# PRKAA1 (5'-AMP-activated protein kinase catalytic subunit alpha-1) in Sus scrofa

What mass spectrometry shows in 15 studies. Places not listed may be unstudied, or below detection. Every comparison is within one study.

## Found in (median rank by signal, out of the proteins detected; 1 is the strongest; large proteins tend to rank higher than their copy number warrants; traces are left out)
* pancreatic ductal organoids; #1800 of 8300 (1 study)
* liver; #1500 of 5600 (1 study)
* granulosa cells; #1300 of 4300 (1 study)
* lung; #1600 of 4600 (1 study)
* anterior pituitary cells; #1900 of 6400 (1 study)
* artery; #1200 of 2100 (1 study)
* pancreas; #2100 of 6500 (2 studies, 2000 to 2300)
* caudate nucleus; #2200 of 5100 (1 study)
* stomach pylorus; #1700 of 3000 (1 study)
* kidney; #2000 of 3300 (1 study)
* distal colon; #2000 of 3200 (1 study)
* right atrium; #2600 of 5200 (1 study)
* lung; #2900 of 6100 (1 study)
* jejunum; #2200 of 3500 (1 study)
* left atrium; #2700 of 5200 (1 study)
* endometrium; #2700 of 5100 (1 study)
* ileum; #2200 of 3300 (1 study)
* right ventricle; #2800 of 5000 (1 study)
* cerebral cortex; #2800 of 4600 (1 study)
* left ventricle; #2900 of 5000 (1 study)
* longissimus dorsi muscle; #3100 of 5100 (1 study)

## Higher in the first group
* longissimus dorsi muscle of large-body Lijiang pigs; 6 months vs 0 months old, large-body Lijiang pigs: 2.9× (n=3)
* longissimus dorsi muscle of small-body Lijiang pigs; 6 months vs 0 months old, small-body Lijiang pigs: 2.2× (n=3)